**BT_4724 – SusC homolog, Bacteroides thetaiotaomicron [Q89YK7]**

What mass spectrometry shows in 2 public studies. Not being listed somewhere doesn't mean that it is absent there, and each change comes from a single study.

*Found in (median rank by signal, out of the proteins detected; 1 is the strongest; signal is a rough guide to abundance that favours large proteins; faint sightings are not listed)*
* cultured cells — rank 1300 of 2200 (1 study)

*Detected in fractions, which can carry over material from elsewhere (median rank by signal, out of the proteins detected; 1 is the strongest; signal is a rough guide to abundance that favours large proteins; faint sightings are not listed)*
* cultured cells, outer membrane vesicles — rank 140 of 760 (1 study)

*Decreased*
* glucose-6-phosphate dehydrogenase (BT1221) deletion vs wild type — outer membrane vesicles from cultures of Bacteroides thetaiotaomicron VPI-5482 — 4.4× (n=5)
* BT1221 (G6PDH) deletion vs wild type — whole cells of Bacteroides thetaiotaomicron VPI-5482 — 1.9× (n=6)